# At3g19740, P-loop containing nucleoside triphosphate hydrolases superfamily protein, Arabidopsis thaliana

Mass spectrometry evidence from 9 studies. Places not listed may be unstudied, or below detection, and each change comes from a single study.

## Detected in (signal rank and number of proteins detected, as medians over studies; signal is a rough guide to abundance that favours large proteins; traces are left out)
  whole plant	no. 3400 of 10000 (1 study)
  shoot	no. 2700 of 6100 (2 studies, 2200 to 3300)
  root	no. 3300 of 7300 (2 studies, 2400 to 4200)
  seedling	no. 3500 of 6400 (2 studies, 2400 to 4600)
  seed	no. 4700 of 7800 (1 study)

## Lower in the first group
  Arabidopsis thaliana plants | nitrogen starvation vs control with nitrogen, in atg5 knockout | 5.8x (n=4)

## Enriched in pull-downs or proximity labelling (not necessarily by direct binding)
  streptavidin pull-downs of biotinylated proteins from Arabidopsis thaliana seedlings | Turbo-FMT pull-down vs Turbo-YFP pull-down | quantified only in Turbo-FMT (n=3)

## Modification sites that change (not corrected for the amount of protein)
  S307 and/or S309 phosphorylation (AT3G19740): Arabidopsis thaliana suspension cell cultures | phosphate vs phosphate-starved | 4.7x lower (n=4)